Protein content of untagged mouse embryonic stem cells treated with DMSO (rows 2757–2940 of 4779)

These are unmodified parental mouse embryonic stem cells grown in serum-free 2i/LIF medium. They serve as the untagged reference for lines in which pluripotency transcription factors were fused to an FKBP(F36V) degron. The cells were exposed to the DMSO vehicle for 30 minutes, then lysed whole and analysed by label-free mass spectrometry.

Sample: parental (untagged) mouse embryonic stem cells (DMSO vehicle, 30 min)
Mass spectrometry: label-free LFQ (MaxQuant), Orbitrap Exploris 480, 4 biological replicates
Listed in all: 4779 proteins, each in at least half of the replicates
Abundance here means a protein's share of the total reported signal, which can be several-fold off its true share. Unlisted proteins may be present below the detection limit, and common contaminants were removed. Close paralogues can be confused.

Symbol	Protein	Amount (ppm)	Seen in
Rbm38/Rbm24	RNA-binding protein 38	39	4/4
Selenof	Selenoprotein F	39	4/4
Cyp20a1	Cytochrome P450 20A1	39	4/4
Tnks1bp1	182 kDa tankyrase-1-binding protein	39	4/4
Myo18a	Unconventional myosin-XVIIIa	39	4/4
Yif1b	Protein YIF1B	39	4/4
Ddx51	ATP-dependent RNA helicase DDX51	39	4/4
Ociad1	OCIA domain-containing protein 1	39	4/4
Sh3glb1	Endophilin-B1	39	4/4
Ppme1	Protein phosphatase methylesterase 1	39	4/4
Sccpdh	Saccharopine dehydrogenase-like oxidoreductase	39	4/4
Exoc3	Exocyst complex component 3	39	4/4
Upf2	Regulator of nonsense transcripts 2	39	4/4
Cdk5rap2	CDK5 regulatory subunit-associated protein 2	39	4/4
Gins4	DNA replication complex GINS protein SLD5	39	4/4
Pam16	Mitochondrial import inner membrane translocase subunit TIM16	39	3/4
Nubp1	Cytosolic Fe-S cluster assembly factor NUBP1	39	4/4
Dr1	Protein Dr1	39	3/4
Stx3	Syntaxin-3	39	4/4
Ciao1	Probable cytosolic iron-sulfur protein assembly protein CIAO1	39	4/4
Map4k4	Mitogen-activated protein kinase kinase kinase kinase 4	39	4/4
Snip1	Smad nuclear-interacting protein 1	39	4/4
Znf568	Zinc finger protein 568	39	4/4
Mfge8	Lactadherin	39	4/4
Wdfy1	WD repeat and FYVE domain-containing protein 1	39	4/4
Calb2	Calretinin	39	4/4
Cdc37l1	Hsp90 co-chaperone Cdc37-like 1	38	4/4
Nsun5	28S rRNA (cytosine-C(5))-methyltransferase	38	4/4
Dpm1	Dolichol-phosphate mannosyltransferase subunit 1	38	4/4
Pik3c3	Phosphatidylinositol 3-kinase catalytic subunit type 3	38	4/4
Riok2	Serine/threonine-protein kinase RIO2	38	4/4
Tmem209	Transmembrane protein 209	38	4/4
Yipf5	Protein YIPF5	38	4/4
Letm1	Mitochondrial proton/calcium exchanger protein	38	4/4
Smchd1	Structural maintenance of chromosomes flexible hinge domain-containing protein 1	38	4/4
Tbx3	T-box transcription factor TBX3	38	4/4
Tsr2	Pre-rRNA-processing protein TSR2 homolog	38	4/4
Tacc2	Transforming acidic coiled-coil-containing protein 2	38	4/4
Pom121	Nuclear envelope pore membrane protein POM 121	38	4/4
Rtf2	Replication termination factor 2	38	4/4
Exosc3	Exosome complex component RRP40	38	4/4
Sdf4	45 kDa calcium-binding protein	38	4/4
Asah1	Acid ceramidase	38	4/4
Ints11	Integrator complex subunit 11	38	4/4
Eri1	3'-5' exoribonuclease 1	38	4/4
Mrpl44	Large ribosomal subunit protein mL44	38	4/4
Ndufb10	NADH dehydrogenase [ubiquinone] 1 beta subcomplex subunit 10	38	3/4
Trmt2a	tRNA (uracil-5-)-methyltransferase homolog A	38	4/4
Epha4	Ephrin type-A receptor 4	38	4/4
Apool	MICOS complex subunit Mic27	38	4/4
Taf9	Transcription initiation factor TFIID subunit 9	38	4/4
Casc3	Protein CASC3	38	4/4
Ubl7	Ubiquitin-like protein 7	38	4/4
Pygb	Glycogen phosphorylase, brain form	38	4/4
Rab4b	Ras-related protein Rab-4B	38	4/4
Hbs1l	HBS1-like protein	38	4/4
Mre11	Double-strand break repair protein MRE11	38	4/4
Ing5	Inhibitor of growth protein 5	38	3/4
Galm	Galactose mutarotase	38	4/4
Mrpl13	Large ribosomal subunit protein uL13m	38	4/4
Aurkb	Aurora kinase B	38	4/4
Eri3	ERI1 exoribonuclease 3	38	3/4
Mccc1	Methylcrotonoyl-CoA carboxylase subunit alpha, mitochondrial	38	4/4
Znrd2	Protein ZNRD2	38	4/4
Ndufs5	NADH dehydrogenase [ubiquinone] iron-sulfur protein 5	38	4/4
Mrpl2	Large ribosomal subunit protein uL2m	37	4/4
Dag1	Dystroglycan 1	37	4/4
Ankrd28	Serine/threonine-protein phosphatase 6 regulatory ankyrin repeat subunit A	37	4/4
Lsm7	U6 snRNA-associated Sm-like protein LSm7	37	2/4
F11r	Junctional adhesion molecule A	37	4/4
Tfip11	Tuftelin-interacting protein 11	37	4/4
Pdhx	Pyruvate dehydrogenase protein X component, mitochondrial	37	4/4
Usp36	Ubiquitin carboxyl-terminal hydrolase 36	37	4/4
Glb1	Beta-galactosidase	37	3/4
Adat2	tRNA-specific adenosine deaminase 2	37	4/4
Zfp292	Zinc finger protein 292	37	4/4
Lgals3	Galectin-3	37	4/4
Ccdc88c	Protein Daple	37	4/4
Dock1	Dedicator of cytokinesis protein 1	37	4/4
Exosc8	Exosome complex component RRP43	37	4/4
Cast	Calpastatin	37	4/4
Ehd4	EH domain-containing protein 4	37	4/4
Fsd1	Fibronectin type III and SPRY domain-containing protein 1	37	3/4
Top2b	DNA topoisomerase 2-beta	37	4/4
Tmem214	Transmembrane protein 214	37	4/4
Aco1	Cytoplasmic aconitate hydratase	37	4/4
Dctd	Deoxycytidylate deaminase	37	4/4
Zc2hc1a	Zinc finger C2HC domain-containing protein 1A	37	4/4
Sec16a	Protein transport protein Sec16A	37	4/4
Preb	Guanine nucleotide-exchange factor SEC12	37	4/4
Oxct1	Succinyl-CoA:3-ketoacid coenzyme A transferase 1, mitochondrial	37	4/4
Ndufb8	NADH dehydrogenase [ubiquinone] 1 beta subcomplex subunit 8, mitochondrial	37	3/4
Igfbp2	Insulin-like growth factor-binding protein 2	37	4/4
Snap29	Synaptosomal-associated protein 29	37	3/4
Pip4k2c	Phosphatidylinositol 5-phosphate 4-kinase type-2 gamma	37	4/4
Cdca2	Cell division cycle-associated protein 2	37	4/4
Yars2	Tyrosine--tRNA ligase, mitochondrial	37	4/4
Toe1	Target of EGR1 protein 1	37	4/4
Tdp1	Tyrosyl-DNA phosphodiesterase 1	37	4/4
Znf598	E3 ubiquitin-protein ligase ZNF598	37	4/4
Sema4d	Semaphorin-4D	37	3/4
Pcgf6	Polycomb group RING finger protein 6	37	4/4
Riok3	Serine/threonine-protein kinase RIO3	37	4/4
Nusap1	Nucleolar and spindle-associated protein 1	37	4/4
Fnbp1	Formin-binding protein 1	37	4/4
Mettl2	tRNA N(3)-cytidine methyltransferase METTL2	37	4/4
Bcl2l13	Bcl-2-like protein 13	37	4/4
Ogfr	Opioid growth factor receptor	37	3/4
Syf2	Pre-mRNA-splicing factor SYF2	37	4/4
Tefm	Transcription elongation factor, mitochondrial	37	4/4
Mrps25	Small ribosomal subunit protein mS25	37	4/4
Ivns1abp	Influenza virus NS1A-binding protein homolog	37	4/4
Stx5	Syntaxin-5	36	4/4
Emc2	ER membrane protein complex subunit 2	36	3/4
Mphosph8	M-phase phosphoprotein 8	36	4/4
Cnot11	CCR4-NOT transcription complex subunit 11	36	4/4
Dpysl2	Dihydropyrimidinase-related protein 2	36	4/4
Fn3krp	Ketosamine-3-kinase	36	4/4
Mrpl9	Large ribosomal subunit protein bL9m	36	4/4
Abcb6	ATP-binding cassette sub-family B member 6	36	2/4
Ppil3	Peptidyl-prolyl cis-trans isomerase-like 3	36	4/4
Map2k4	Dual specificity mitogen-activated protein kinase kinase 4	36	4/4
Med27	Mediator of RNA polymerase II transcription subunit 27	36	4/4
Nelfa	Negative elongation factor A	36	4/4
Edrf1	Erythroid differentiation-related factor 1	36	4/4
Znf771	Zinc finger protein 771	36	4/4
Timm29	Mitochondrial import inner membrane translocase subunit Tim29	36	4/4
Cdc16	Cell division cycle protein 16 homolog	36	4/4
Decr1	2,4-dienoyl-CoA reductase [(3E)-enoyl-CoA-producing], mitochondrial	36	3/4
Taf10	Transcription initiation factor TFIID subunit 10	36	4/4
Dmap1	DNA methyltransferase 1-associated protein 1	36	4/4
Abcc4	ATP-binding cassette sub-family C member 4	36	4/4
Hip1	Huntingtin-interacting protein 1	36	4/4
Slc7a6os	Probable RNA polymerase II nuclear localization protein SLC7A6OS	36	4/4
Arfgap2	ADP-ribosylation factor GTPase-activating protein 2	36	4/4
Q3U6N9	UPF0488 protein C8orf33 homolog	36	4/4
Tcl1a	T-cell leukemia/lymphoma protein 1A	36	2/4
Gpd1l	Glycerol-3-phosphate dehydrogenase 1-like protein	36	4/4
Lpcat1	Lysophosphatidylcholine acyltransferase 1	36	4/4
Aaas	Aladin	36	4/4
Hagh	Hydroxyacylglutathione hydrolase, mitochondrial	36	4/4
Eloa	Elongin-A	36	4/4
Qtrt1	Queuine tRNA-ribosyltransferase catalytic subunit 1	36	4/4
Ccdc9	Coiled-coil domain-containing protein 9	36	4/4
Ampd2	AMP deaminase 2	36	4/4
Supv3l1	ATP-dependent RNA helicase SUPV3L1, mitochondrial	36	4/4
Grk2	Beta-adrenergic receptor kinase 1	36	4/4
Zmym2	Zinc finger MYM-type protein 2	36	4/4
Phf6	PHD finger protein 6	36	4/4
Ndc80	Kinetochore protein NDC80 homolog	36	4/4
Pot1	Protection of telomeres protein 1	35	4/4
Fnta	Protein farnesyltransferase/geranylgeranyltransferase type-1 subunit alpha	35	4/4
Cdc20	Cell division cycle protein 20 homolog	35	4/4
Osbp	Oxysterol-binding protein 1	35	4/4
Med20	Mediator of RNA polymerase II transcription subunit 20	35	4/4
Tbl1xr1	F-box-like/WD repeat-containing protein TBL1XR1	35	4/4
Ncbp3	Nuclear cap-binding protein subunit 3	35	4/4
Map7	Ensconsin	35	4/4
Tcf3	Transcription factor E2-alpha	35	3/4
Uba5	Ubiquitin-like modifier-activating enzyme 5	35	4/4
Hspb8	Heat shock protein beta-8	35	3/4
Bak1	Bcl-2 homologous antagonist/killer	35	4/4
Vps36	Vacuolar protein-sorting-associated protein 36	35	4/4
Znf280c	Zinc finger protein 280C	35	4/4
Epb41l1	Band 4.1-like protein 1	35	4/4
Vps13c	Intermembrane lipid transfer protein VPS13C	35	4/4
Setd3	Actin-histidine N-methyltransferase	35	4/4
Armc1	Armadillo repeat-containing protein 1	35	4/4
Hook2	Protein Hook homolog 2	35	4/4
Mrps7	Small ribosomal subunit protein uS7m	35	4/4
Grk6	G protein-coupled receptor kinase 6	35	4/4
Cadm1	Cell adhesion molecule 1	35	4/4
Rbm5	RNA-binding protein 5	35	4/4
Psme3ip1	PSME3-interacting protein	35	4/4
Sptlc1	Serine palmitoyltransferase 1	35	4/4
Naxe	NAD(P)H-hydrate epimerase	35	4/4
Ldlr	Low-density lipoprotein receptor	35	4/4
Gm2a	Ganglioside GM2 activator	35	4/4
Ttc5	Tetratricopeptide repeat protein 5	35	4/4
Pcyt1a	Choline-phosphate cytidylyltransferase A	35	4/4
Trappc11	Trafficking protein particle complex subunit 11	35	4/4
Gmppa	Mannose-1-phosphate guanylyltransferase regulatory subunit alpha	35	4/4
Coq9	Ubiquinone biosynthesis protein COQ9, mitochondrial	35	4/4
Wdr7	WD repeat-containing protein 7	35	3/4